**Drosophila melanogaster CG1703, isoform A (CG1703)**

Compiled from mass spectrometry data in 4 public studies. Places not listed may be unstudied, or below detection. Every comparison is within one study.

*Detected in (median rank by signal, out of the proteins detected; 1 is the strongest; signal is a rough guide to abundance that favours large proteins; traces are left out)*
S2R+ cells  #460 of 4200 (1 study)
whole body  #1600 of 3100 (1 study)

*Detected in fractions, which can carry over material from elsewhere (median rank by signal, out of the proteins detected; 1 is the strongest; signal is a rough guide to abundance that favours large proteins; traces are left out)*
embryo, nucleus  #700 of 3600 (1 study)

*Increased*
salm knockdown vs wild type — indirect flight muscles of adult Drosophila melanogaster — 1.5× (n=2)